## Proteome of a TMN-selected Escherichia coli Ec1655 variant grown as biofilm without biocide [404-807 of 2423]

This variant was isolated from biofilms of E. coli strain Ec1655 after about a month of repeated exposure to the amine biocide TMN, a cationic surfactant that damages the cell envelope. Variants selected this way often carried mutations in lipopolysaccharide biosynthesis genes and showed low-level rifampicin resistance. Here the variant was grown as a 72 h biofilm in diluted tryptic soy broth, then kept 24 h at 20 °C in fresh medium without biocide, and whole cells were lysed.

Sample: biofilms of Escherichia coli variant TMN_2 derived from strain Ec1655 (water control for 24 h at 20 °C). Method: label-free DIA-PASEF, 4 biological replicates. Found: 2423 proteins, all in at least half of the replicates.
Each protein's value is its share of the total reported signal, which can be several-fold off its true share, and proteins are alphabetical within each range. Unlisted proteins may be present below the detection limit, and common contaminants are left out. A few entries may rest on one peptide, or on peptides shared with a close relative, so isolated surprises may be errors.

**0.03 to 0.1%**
symbol,protein_name
acuI,Probable acrylyl-CoA reductase AcuI
ahr,Aldehyde reductase Ahr
aldB,Aldehyde dehydrogenase B
apt,Adenine phosphoribosyltransferase
aroF,"Phospho-2-dehydro-3-deoxyheptonate aldolase, Tyr-sensitive"
aroK,Shikimate kinase 1
bfr,Bacterioferritin
blc,Outer membrane lipoprotein Blc
bluF,Blue light- and temperature-regulated antirepressor BluF
btsT,Pyruvate/proton symporter BtsT
cdd,Cytidine deaminase
cheW,Chemotaxis protein CheW
cmk,Cytidylate kinase
cnoX,Chaperedoxin
cycA,D-serine/D-alanine/glycine transporter
cyoB,Cytochrome bo(3) ubiquinol oxidase subunit 1
dadX,"Alanine racemase, catabolic"
damX,Cell division protein DamX
darP,Dual-action ribosomal maturation protein DarP
dctA,Aerobic C4-dicarboxylate transport protein
dcuA,C4-dicarboxylate transporter DcuA
dhaL,"PEP-dependent dihydroxyacetone kinase, ADP-binding subunit DhaL"
dppD,Dipeptide transport ATP-binding protein DppD
ecnB,Entericidin B
elbB,Glyoxalase ElbB
engB,Probable GTP-binding protein EngB
erpA,Iron-sulfur cluster insertion protein ErpA
fabZ,3-hydroxyacyl-[acyl-carrier-protein] dehydratase FabZ
fadB,Fatty acid oxidation complex subunit alpha
fadE,Acyl-coenzyme A dehydrogenase
fadR,Fatty acid metabolism regulator protein
fliN,Flagellar motor switch protein FliN
folA,Dihydrofolate reductase
folE,GTP cyclohydrolase 1
fumB,"Fumarate hydratase class I, anaerobic"
garR,2-hydroxy-3-oxopropionate reductase
gatD,Galactitol 1-phosphate 5-dehydrogenase
gcvP,Glycine dehydrogenase (decarboxylating)
glgA,Glycogen synthase
glgC,Glucose-1-phosphate adenylyltransferase
glgP,Glycogen phosphorylase
glmM,Phosphoglucosamine mutase
glnK,Nitrogen regulatory protein GlnK
glnQ,Glutamine transport ATP-binding protein GlnQ
glnS,Glutamine--tRNA ligase
glpT,Glycerol-3-phosphate transporter
gltD,Glutamate synthase [NADPH] small chain
glyQ,Glycine--tRNA ligase alpha subunit
gmhB,"D-glycero-beta-D-manno-heptose-1,7-bisphosphate 7-phosphatase"
hchA,Protein/nucleic acid deglycase 1
hemL,"Glutamate-1-semialdehyde 2,1-aminomutase"
hemX,Protein HemX
hinT,Purine nucleoside phosphoramidase
hisS,Histidine--tRNA ligase
hldE,Bifunctional protein HldE
hslO,33 kDa chaperonin
hslV,ATP-dependent protease subunit HslV
hupB,DNA-binding protein HU-beta
katG,Catalase-peroxidase
lepB,Signal peptidase I
lipA,Lipoyl synthase
loiP,Metalloprotease LoiP
lolA,Outer-membrane lipoprotein carrier protein
lolB,Outer-membrane lipoprotein LolB
malK,Maltose/maltodextrin import ATP-binding protein MalK
malP,Maltodextrin phosphorylase
map,Methionine aminopeptidase
melA,Alpha-galactosidase
menB,"1,4-dihydroxy-2-naphthoyl-CoA synthase"
metH,Methionine synthase
mlaD,Intermembrane phospholipid transport system binding protein MlaD
moaB,Molybdenum cofactor biosynthesis protein B
mog,Molybdopterin adenylyltransferase
msbA,ATP-dependent lipid A-core flippase
narY,Respiratory nitrate reductase 2 beta chain
ndh,Type II NADH:quinone oxidoreductase
nemA,N-ethylmaleimide reductase
nfsB,Oxygen-insensitive NAD(P)H nitroreductase
nrdA,Ribonucleoside-diphosphate reductase 1 subunit alpha
nrdB,Ribonucleoside-diphosphate reductase 1 subunit beta
nuoC,NADH-quinone oxidoreductase subunit C/D
nuoG,NADH-quinone oxidoreductase subunit G
nuoH,NADH-quinone oxidoreductase subunit H
nuoI,NADH-quinone oxidoreductase subunit I
obgE,GTPase ObgE/CgtA
ompR,DNA-binding dual transcriptional regulator OmpR
panB,3-methyl-2-oxobutanoate hydroxymethyltransferase
pdxI,Pyridoxine 4-dehydrogenase
pheS,Phenylalanine--tRNA ligase alpha subunit
phoP,Transcriptional regulatory protein PhoP
pitA,Low-affinity inorganic phosphate transporter PitA
pmbA,Metalloprotease PmbA
pntA,NAD(P) transhydrogenase subunit alpha
pntB,NAD(P) transhydrogenase subunit beta
potD,Spermidine/putrescine-binding periplasmic protein
poxB,Pyruvate dehydrogenase [ubiquinone]
prfB,Peptide chain release factor RF2
prlC,Oligopeptidase A
prmB,Ribosomal protein uL3 glutamine methyltransferase
proP,Proline/betaine transporter
proQ,RNA chaperone ProQ
pstS,Phosphate-binding protein PstS
ptsH,Phosphocarrier protein HPr
purB,Adenylosuccinate lyase
purD,Phosphoribosylamine--glycine ligase
purF,Amidophosphoribosyltransferase
purL,Phosphoribosylformylglycinamidine synthase
purM,Phosphoribosylformylglycinamidine cyclo-ligase
purT,Formate-dependent phosphoribosylglycinamide formyltransferase
pyrF,Orotidine 5'-phosphate decarboxylase
rbfA,30S ribosome-binding factor
rdgB,dITP/XTP pyrophosphatase
rdgC,Recombination-associated protein RdgC
rfbA,Glucose-1-phosphate thymidylyltransferase 1
rfbD,dTDP-4-dehydrorhamnose reductase
rhlE,ATP-dependent RNA helicase RhlE
rimP,Ribosome maturation factor RimP
rmf,Ribosome modulation factor
rodZ,Cytoskeleton protein RodZ
rpe,Ribulose-phosphate 3-epimerase
rpmC,Large ribosomal subunit protein uL29
rpmH,Large ribosomal subunit protein bL34
rpoD,RNA polymerase sigma factor RpoD
rsfS,Ribosomal silencing factor RsfS
rsmC,Ribosomal RNA small subunit methyltransferase C
sdaA,L-serine dehydratase 1
secA,Protein translocase subunit SecA
secB,Protein-export protein SecB
secD,Protein translocase subunit SecD
selD,"Selenide, water dikinase"
seqA,Negative modulator of initiation of replication
slp,Outer membrane protein Slp
slyB,Outer membrane lipoprotein SlyB
smpB,SsrA-binding protein
sohB,Probable protease SohB
speA,Biosynthetic arginine decarboxylase
speB,Agmatinase
surA,Chaperone SurA
tar,Methyl-accepting chemotaxis protein II
tcyP,L-cystine transporter TcyP
tdh,L-threonine 3-dehydrogenase
tolC,Outer membrane protein TolC
trpB,Tryptophan synthase beta chain
tyrB,Aromatic-amino-acid aminotransferase
ubiE,Ubiquinone/menaquinone biosynthesis C-methyltransferase UbiE
ushA,Protein UshA
uspE,Universal stress protein E
valS,Valine--tRNA ligase
wbbI,"Beta-1,6-galactofuranosyltransferase WbbI"
wzzB,Chain length determinant protein
yaeQ,Uncharacterized protein YaeQ
yagU,Inner membrane protein YagU
yajG,Uncharacterized lipoprotein YajG
yajO,1-deoxyxylulose-5-phosphate synthase YajO
ybhG,UPF0194 membrane protein YbhG
ycaO,Ribosomal protein S12 methylthiotransferase accessory factor YcaO
ycaR,UPF0434 protein YcaR
yccJ,Uncharacterized protein YccJ
ycdY,Chaperone protein YcdY
yceD,Large ribosomal RNA subunit accumulation protein YceD
ychF,Ribosome-binding ATPase YchF
yciI,Protein YciI
yciN,Protein YciN
ydgJ,Uncharacterized oxidoreductase YdgJ
ydhF,Oxidoreductase YdhF
ydiZ,Uncharacterized protein YdiZ
ydjY,Uncharacterized protein YdjY
yeaH,UPF0229 protein YeaH
yebC,Probable transcriptional regulatory protein YebC
yebF,Protein YebF
yecD,Isochorismatase family protein YecD
yeeZ,Protein YeeZ
yfcH,Epimerase family protein YfcH
yghU,Disulfide-bond oxidoreductase YghU
ygiM,Uncharacterized protein YgiM
yhbO,Protein/nucleic acid deglycase 2
yibN,Uncharacterized protein YibN
yicC,Endoribonuclease YicC
yjbR,Uncharacterized protein YjbR
yjdM,Protein YjdM
yjdN,Protein YjdN
ynhG,"Probable L,D-transpeptidase YnhG"
yniA,Probable ketoamine kinase YniA
yoaC,Uncharacterized protein YoaC
yrdA,Protein YrdA
ytfQ,Galactofuranose-binding protein YtfQ

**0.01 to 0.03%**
gene,protein
accA,Acetyl-coenzyme A carboxylase carboxyl transferase subunit alpha
acnA,Aconitate hydratase A
acrB,Multidrug efflux pump subunit AcrB
add,Adenosine deaminase
agaR,Putative aga operon transcriptional repressor
ahpF,Alkyl hydroperoxide reductase subunit F
amyA,Cytoplasmic alpha-amylase
ansB,L-asparaginase 2
apaG,Protein ApaG
argG,Argininosuccinate synthase
argS,Arginine--tRNA ligase
aroB,3-dehydroquinate synthase
aroC,Chorismate synthase
aroG,"Phospho-2-dehydro-3-deoxyheptonate aldolase, Phe-sensitive"
artI,Putative ABC transporter arginine-binding protein 2
asnB,Asparagine synthetase B [glutamine-hydrolyzing]
astD,N-succinylglutamate 5-semialdehyde dehydrogenase
bioD2,ATP-dependent dethiobiotin synthetase BioD 2
can,Carbonic anhydrase 2
codA,Cytosine deaminase
corA,Magnesium transport protein CorA
cpxR,Transcriptional regulatory protein CpxR
csgD,CsgBAC operon transcriptional regulatory protein
cspD,Cold shock-like protein CspD
cstA,Peptide transporter CstA
cysI,Sulfite reductase [NADPH] hemoprotein beta-component
cysJ,Sulfite reductase [NADPH] flavoprotein alpha-component
cysQ,"3'(2'),5'-bisphosphate nucleotidase CysQ"
dadA,D-amino acid dehydrogenase
dapB,4-hydroxy-tetrahydrodipicolinate reductase
dcp,Dipeptidyl carboxypeptidase
dcuC,Anaerobic C4-dicarboxylate transporter DcuC
dcyD,D-cysteine desulfhydrase
ddlA,D-alanine--D-alanine ligase A
ddlB,D-alanine--D-alanine ligase B
deoA,Thymidine phosphorylase
dksA,RNA polymerase-binding transcription factor DksA
dld,Quinone-dependent D-lactate dehydrogenase
dmsB,Anaerobic dimethyl sulfoxide reductase chain B
dnaN,Beta sliding clamp
dosC,Diguanylate cyclase DosC
dppF,Dipeptide transport ATP-binding protein DppF
dsbA,Thiol:disulfide interchange protein DsbA
dsbB,Disulfide bond formation protein B
dsbC,Thiol:disulfide interchange protein DsbC
dut,Deoxyuridine 5'-triphosphate nucleotidohydrolase
era,GTPase Era
fdoG,Formate dehydrogenase-O major subunit
ffh,Signal recognition particle protein
fic,Probable protein adenylyltransferase Fic
flgH,Flagellar L-ring protein
fmt,Methionyl-tRNA formyltransferase
fnr,Fumarate and nitrate reduction regulatory protein
fre,NAD(P)H-flavin reductase
frmA,S-(hydroxymethyl)glutathione dehydrogenase
ftsY,Signal recognition particle receptor FtsY
fumA,"Fumarate hydratase class I, aerobic"
fumC,Fumarate hydratase class II
gabD,Succinate-semialdehyde dehydrogenase [NADP(+)] GabD
galK,Galactokinase
garL,5-keto-4-deoxy-D-glucarate aldolase
gdhA,NADP-specific glutamate dehydrogenase
ghrB,Glyoxylate/hydroxypyruvate reductase B
glaH,Glutarate 2-hydroxylase
glgB,"1,4-alpha-glucan branching enzyme GlgB"
glk,Glucokinase
glmU,Bifunctional protein GlmU
gloC,Hydroxyacylglutathione hydrolase GloC
glpB,Anaerobic glycerol-3-phosphate dehydrogenase subunit B
glpC,Anaerobic glycerol-3-phosphate dehydrogenase subunit C
gmk,Guanylate kinase
grxB,Glutaredoxin 2
grxD,Glutaredoxin 4
gstA,Glutathione S-transferase GstA
hdeB,Acid stress chaperone HdeB
hemB,Delta-aminolevulinic acid dehydratase
hemY,Protein HemY
hisC,Histidinol-phosphate aminotransferase
hpf,Ribosome hibernation promoting factor
htpX,Protease HtpX
ilvC,Ketol-acid reductoisomerase (NADP(+))
ilvH,Acetolactate synthase isozyme 3 small subunit
infA,Translation initiation factor IF-1
iscR,HTH-type transcriptional regulator IscR
ispF,"2-C-methyl-D-erythritol 2,4-cyclodiphosphate synthase"
ispG,4-hydroxy-3-methylbut-2-en-1-yl diphosphate synthase (flavodoxin)
ispH,4-hydroxy-3-methylbut-2-enyl diphosphate reductase
kdgR,HTH-type transcriptional regulator KdgR
kdsB,3-deoxy-manno-octulosonate cytidylyltransferase
lpoA,Penicillin-binding protein activator LpoA
lptD,LPS-assembly protein LptD
lsrF,"3-hydroxy-5-phosphonooxypentane-2,4-dione thiolase"
maeA,NAD-dependent malic enzyme
malM,Maltose operon periplasmic protein
manY,PTS system mannose-specific EIIC component
miaB,tRNA-2-methylthio-N(6)-dimethylallyladenosine synthase
mlaA,Intermembrane phospholipid transport system lipoprotein MlaA
mnmA,tRNA-specific 2-thiouridylase MnmA
moeA,Molybdopterin molybdenumtransferase
mpl,"UDP-N-acetylmuramate--L-alanyl-gamma-D-glutamyl-meso-2,6-diaminoheptandioate ligase"
mppA,Periplasmic murein peptide-binding protein MppA
mrcB,Penicillin-binding protein 1B
mrp,Iron-sulfur cluster carrier protein
mtlD,Mannitol-1-phosphate 5-dehydrogenase
nadE,NH(3)-dependent NAD(+) synthetase
nagB,Glucosamine-6-phosphate deaminase
nagC,DNA-binding transcriptional dual regulator NagC
nagD,Ribonucleotide monophosphatase NagD
narZ,Respiratory nitrate reductase 2 alpha chain
nirB,Nitrite reductase (NADH) large subunit
nrdR,Transcriptional repressor NrdR
nuoA,NADH-quinone oxidoreductase subunit A
nupC,Nucleoside permease NupC
oppD,Oligopeptide transport ATP-binding protein OppD
panC,Pantothenate synthetase
pdxB,Erythronate-4-phosphate dehydrogenase
pdxJ,Pyridoxine 5'-phosphate synthase
pepA,Cytosol aminopeptidase
pepE,Peptidase E
pepT,Peptidase T
pflA,Pyruvate formate-lyase 1-activating enzyme
plsB,Glycerol-3-phosphate acyltransferase
polA,DNA polymerase I
potA,Spermidine/putrescine import ATP-binding protein PotA
potF,Putrescine-binding periplasmic protein PotF
ppiA,Peptidyl-prolyl cis-trans isomerase A
ppiC,Peptidyl-prolyl cis-trans isomerase C
pqiB,Intermembrane transport protein PqiB
prfC,Peptide chain release factor RF3
proB,Glutamate 5-kinase
prpB,2-methylisocitrate lyase
prpD,2-methylcitrate dehydratase
psiF,Phosphate starvation-inducible protein PsiF
pspA,Phage shock protein A
purR,HTH-type transcriptional repressor PurR
pyrH,Uridylate kinase
rapA,RNA polymerase-associated protein RapA
rbsA,Ribose import ATP-binding protein RbsA
rbsD,D-ribose pyranase
rcnB,Nickel/cobalt homeostasis protein RcnB
rfbB,"dTDP-glucose 4,6-dehydratase 1"
rnb,Exoribonuclease 2
rnr,Ribonuclease R
rob,Right origin-binding protein
roxA,Ribosomal protein uL16 3-hydroxylase
rpoZ,DNA-directed RNA polymerase subunit omega
rsgA,Small ribosomal subunit biogenesis GTPase RsgA
rsmH,Ribosomal RNA small subunit methyltransferase H
rsuA,Ribosomal small subunit pseudouridine synthase A
secF,Protein translocase subunit SecF
secY,Protein translocase subunit SecY
slyA,Transcriptional regulator SlyA
sodC,Superoxide dismutase [Cu-Zn]
speD,S-adenosylmethionine decarboxylase proenzyme
sspB,Stringent starvation protein B
sufC,Probable ATP-dependent transporter SufC
tas,Protein tas
tatA,Sec-independent protein translocase protein TatA
thrC,Threonine synthase
tldD,Metalloprotease TldD
tnaB,Low affinity tryptophan permease
tolR,Tol-Pal system protein TolR
trmJ,tRNA (cytidine/uridine-2'-O-)-methyltransferase TrmJ
trxB,Thioredoxin reductase
tyrS,Tyrosine--tRNA ligase
ucpA,Oxidoreductase UcpA
ugpB,sn-glycerol-3-phosphate-binding periplasmic protein UgpB
uvrA,UvrABC system protein A
wbbK,Putative glycosyltransferase WbbK
wzzE,ECA polysaccharide chain length modulation protein
yagE,Putative 2-dehydro-3-deoxy-D-gluconate aldolase YagE
yajD,Putative HNH nuclease YajD
ybaA,Uncharacterized protein YbaA
ybcJ,Putative RNA-binding protein YbcJ
ybeD,UPF0250 protein YbeD
ybeL,Uncharacterized protein YbeL
ybiB,Uncharacterized protein YbiB
ybiS,"Probable L,D-transpeptidase YbiS"
ybiT,Probable ATP-binding protein YbiT
ybiU,Uncharacterized protein YbiU
ybjQ,UPF0145 protein YbjQ
ycdX,Probable phosphatase YcdX
yceB,Uncharacterized lipoprotein YceB
yceH,UPF0502 protein YceH
ycfP,UPF0227 protein YcfP
ycgB,Uncharacterized protein YcgB
ychN,Protein YchN
yciF,Protein YciF
yciO,Uncharacterized protein YciO
ydcY,Uncharacterized protein YdcY
ydfZ,Putative selenoprotein YdfZ
ydjA,Putative NAD(P)H nitroreductase YdjA
yeaD,Putative glucose-6-phosphate 1-epimerase
yebV,Uncharacterized protein YebV
yeeN,Probable transcriptional regulatory protein YeeN
yehZ,Glycine betaine-binding protein YehZ
yfbR,5'-deoxynucleotidase YfbR
yfcF,Glutathione S-transferase YfcF
yfeY,Uncharacterized protein YfeY
yfgM,Ancillary SecYEG translocon subunit
yfhM,Alpha-2-macroglobulin
ygdR,Uncharacterized lipoprotein YgdR
ygeY,Uncharacterized protein YgeY
ygfB,UPF0149 protein YgfB
ygfZ,tRNA-modifying protein YgfZ
yggL,Uncharacterized protein YggL
yggN,Uncharacterized protein YggN
yggX,Probable Fe(2+)-trafficking protein
yghA,Uncharacterized oxidoreductase YghA
ygiN,Probable quinol monooxygenase YgiN
yhhX,Uncharacterized oxidoreductase YhhX
yidC,Membrane protein insertase YidC
yieP,Uncharacterized HTH-type transcriptional regulator YieP
yihX,Alpha-D-glucose 1-phosphate phosphatase YihX
yiiM,Protein YiiM
yjbD,Uncharacterized protein YjbD
yjcH,Inner membrane protein YjcH
ymdB,O-acetyl-ADP-ribose deacetylase